Title: ENODL2 – Early nodulin-like protein 2 in Arabidopsis thaliana

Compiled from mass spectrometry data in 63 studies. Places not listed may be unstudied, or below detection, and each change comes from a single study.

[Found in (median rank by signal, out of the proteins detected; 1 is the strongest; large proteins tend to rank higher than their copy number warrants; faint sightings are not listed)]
* leaf trichomes; rank 24 of 940 (1 study)
* leaf epidermis; rank 63 of 3700 (1 study)
* leaf epidermis (Arabidopsis thaliana with Fusarium graminearum); rank 81 of 3600 (1 study)
* whole plant; rank 250 of 4800 (4 studies, 170 to 690)
* leaf; rank 210 of 2100 (15 studies, middle half 160 to 310)
* rosette; rank 350 of 2500 (5 studies, 260 to 560)
* shoot; rank 570 of 4800 (4 studies, 100 to 900)
* seedling (Arabidopsis thaliana with Actinacidiphila cocklensis); rank 520 of 2400 (1 study)
* seedling; rank 740 of 4500 (16 studies, middle half 330 to 1000)
* seedling (Arabidopsis thaliana with Actinacidiphila bryophytorum); rank 630 of 2400 (1 study)
* root; rank 1200 of 7100 (4 studies, 820 to 2200)
* seed; rank 680 of 1400 (3 studies, 460 to 950)
* dry seed; rank 1400 of 2800 (1 study)

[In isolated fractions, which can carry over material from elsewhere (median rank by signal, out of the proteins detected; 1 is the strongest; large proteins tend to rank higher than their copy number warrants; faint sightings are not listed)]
* leaf, apoplastic fluid; rank 32 of 1300 (1 study)
* leaf apoplast, apoplastic fluid (Arabidopsis thaliana with Albugo laibachii); rank 52 of 2000 (1 study)
* leaf, membranes; rank 76 of 2000 (2 studies, 50 to 100)
* seedling-fungus co-culture, culture medium (Arabidopsis thaliana with Trichoderma harzianum); rank 52 of 560 (1 study)
* leaf apoplast, apoplastic fluid (Arabidopsis thaliana with Albugo candida); rank 100 of 2000 (1 study)
* leaf apoplast, apoplastic fluid; rank 94 of 1400 (2 studies, 64 to 120)
* seedling, culture medium; rank 110 of 950 (2 studies, 7 to 210)
* rosette, apoplast; rank 110 of 820 (1 study)
* seed, polysomes; rank 300 of 5300 (1 study)
* seedling, heat-stable proteome; rank 110 of 650 (1 study)
* chloroplasts; rank 310 of 3700 (1 study)
* seed, monosomes; rank 430 of 6300 (1 study)
* leaf, Golgi apparatus; rank 160 of 730 (1 study)
* germinating seed, heat-stable proteome; rank 140 of 490 (1 study)
* root, plasma membrane; rank 470 of 4800 (1 study)
* leaf, cell wall; rank 360 of 2300 (1 study)

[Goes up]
* 72 h vs 48 h after imbibition [seeds of Arabidopsis thaliana Col-0]: 1.9x (n=3)
* Cvi-0 vs Col-0, imbibed seeds, monosomal fraction [seeds of Arabidopsis thaliana accession Cvi-0 vs seeds of Arabidopsis thaliana accession Col-0]: 5.3x (n=3)
* Cvi-0 vs Col-0, imbibed seeds, polysomal fraction [seeds of Arabidopsis thaliana accession Cvi-0 vs seeds of Arabidopsis thaliana accession Col-0]: 2.6x (n=3)
* 12 h white light vs 0 h (etiolated) [whole seedlings of Arabidopsis thaliana Col-0 grown 3 days in the dark]: 1.6x (n=3)
* 24 h white light vs 0 h (etiolated) [whole seedlings of Arabidopsis thaliana Col-0 grown 3 days in the dark]: 3x (n=3)
* 48 h white light vs 0 h (etiolated) [whole seedlings of Arabidopsis thaliana Col-0 grown 3 days in the dark]: 5.6x (n=3)
* 72 h white light vs 0 h (etiolated) [whole seedlings of Arabidopsis thaliana Col-0 grown 3 days in the dark]: 6.2x (n=3)
* 96 h white light vs 0 h (etiolated) [whole seedlings of Arabidopsis thaliana Col-0 grown 3 days in the dark]: 6.9x (n=3)
* carbon starvation vs control with carbon [Arabidopsis thaliana Col-0 plants]: 1.7x (n=4)

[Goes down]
* amiNAA10 knockdown vs wild type [leaves of Arabidopsis thaliana]: 1.7x (n=3)
* imbibed (48 h) vs after-ripened seeds, monosomal fraction [seeds of Arabidopsis thaliana accession Col-0]: 3.2x (n=3)
* nitrogen starvation vs control with nitrogen, in atg5 knockout [Arabidopsis thaliana plants]: 1.7x (n=4)
* nitrogen starvation vs control with nitrogen, in atg8 nine-gene mutant [Arabidopsis thaliana plants]: 1.6x (n=4)